## Unc119 – Protein unc-119 homolog A in Rattus norvegicus

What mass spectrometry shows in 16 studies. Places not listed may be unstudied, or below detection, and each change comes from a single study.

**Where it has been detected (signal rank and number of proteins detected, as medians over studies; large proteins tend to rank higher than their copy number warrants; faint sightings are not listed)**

• retina — rank 230 of 520 (2 studies, 170 to 290)
• NR8383 cells — rank 1400 of 6000 (1 study)
• testis — rank 1500 of 3000 (4 studies, 1200 to 1900)
• primitive heart tube — rank 2500 of 7100 (1 study)
• kidney — rank 2200 of 5100 (1 study)
• heart primordium — rank 2800 of 7200 (1 study)
• Sertoli cells — rank 2200 of 4400 (1 study)
• cardiomyocytes — rank 2500 of 5500 (1 study)
• INS-1E cells — rank 3500 of 10000 (1 study)
• cerebellar white matter — rank 3000 of 4900 (1 study)
• cerebellum molecular layer — rank 3200 of 5100 (1 study)
• spermatocytes — rank 3000 of 4300 (1 study)
• lung — rank 3400 of 5100 (1 study)
• kidney tubules — rank 3700 of 5900 (1 study)
• glomerulus — rank 4300 of 6200 (1 study)
• neurointermediate lobe of pituitary — rank 4700 of 6800 (1 study)

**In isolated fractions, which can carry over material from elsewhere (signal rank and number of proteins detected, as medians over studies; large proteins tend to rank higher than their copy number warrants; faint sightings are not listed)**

• INS-1E cells, cytoplasm — rank 1800 of 6800 (1 study)

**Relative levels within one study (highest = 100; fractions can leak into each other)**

• testis 100, kidney 60, lung 28, skeletal muscle 14
• fractions of INS-1E cells: cytoplasm 100, whole 38, nucleus 23, membranes 5

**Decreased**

• thapsigargin 200 nM (24 h) vs untreated [rat INS-1E insulinoma cells]: 1.3× (n=2)

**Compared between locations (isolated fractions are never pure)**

• cytoplasm vs total lysate [Rattus norvegicus INS-1E cells]: 1.9× higher (n=3)
• membrane fraction vs total lysate [Rattus norvegicus INS-1E cells]: 10× lower (n=3)
• nucleus vs total lysate [Rattus norvegicus INS-1E cells]: 1.7× lower (n=3)
• lung vs kidney [Rattus norvegicus]: 2.3× lower (n=4)
• leg muscle vs kidney [Rattus norvegicus]: 3.8× lower (n=4)
• testis vs liver, both fresh frozen [Rattus norvegicus]: quantified only in testis frozen (n=4)
• testis vs kidney [Rattus norvegicus]: 1.7× higher (n=4)

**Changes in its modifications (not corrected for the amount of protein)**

• S41 phosphorylation (Q62885): hyperosmotic stress vs untreated [differentiated rat L6 myotubes]: 3.9× lower (n=3)